Small molecules identified in marine dissolved organic matter mixed with an algal extract

Marine dissolved organic matter, the complex pool of organic compounds dissolved in seawater, was spiked with an algal extract at several ratios as part of an interlaboratory comparison of LC-MS/MS methods. Compounds were named by matching fragment spectra to reference libraries, so identifications are tentative and cover only a small fraction of the mixture. Results from all mixing ratios are combined here.

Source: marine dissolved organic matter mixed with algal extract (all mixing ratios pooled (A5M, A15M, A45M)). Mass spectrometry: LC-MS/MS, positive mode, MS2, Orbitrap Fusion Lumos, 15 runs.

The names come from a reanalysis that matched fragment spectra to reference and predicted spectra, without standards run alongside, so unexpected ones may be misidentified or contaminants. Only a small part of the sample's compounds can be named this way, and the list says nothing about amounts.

{"Molecule": "Dihydroactinidiolide", "Runs found in": "14/15"}
{"Molecule": "Methyl N-acetyl-beta-D-glucosaminide", "Runs found in": "10/15"}
{"Molecule": "Tryptophan", "Runs found in": "7/15"}
{"Molecule": "Glu-Tyr", "Runs found in": "5/15"}
{"Molecule": "Loliolide", "Runs found in": "4/15"}
{"Molecule": "gamma-Glutamylmethionine", "Runs found in": "2/15"}

Dihydroactinidiolide and loliolide are carotenoid degradation products that are common in algae and in seawater organic matter. Because the sample is a mixture, a compound here cannot be assigned to either the algal extract or the seawater component on its own. The runs are repeated measurements of the same materials, not independent samples.